# dnj-22 – DNaJ domain (Prokaryotic heat shock protein), Caenorhabditis elegans

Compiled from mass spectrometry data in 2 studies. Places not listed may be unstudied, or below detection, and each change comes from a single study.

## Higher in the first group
UV-B (60 mJ/cm2, 6 h) vs mock treatment, in whole L1 larvae of Caenorhabditis elegans (wild type N2): 1.8-fold (n=5)
UV-B (60 mJ/cm2, 6 h) vs mock treatment, in whole L1 larvae of Caenorhabditis elegans lin-52(n771) mutants: 2.5-fold (n=5)
cisplatin (300 ug/ml, 6 h) vs untreated, in sek-1 mutants, in 1-day-old adult Caenorhabditis elegans sek-1 mutant worms: 1.3-fold (n=4)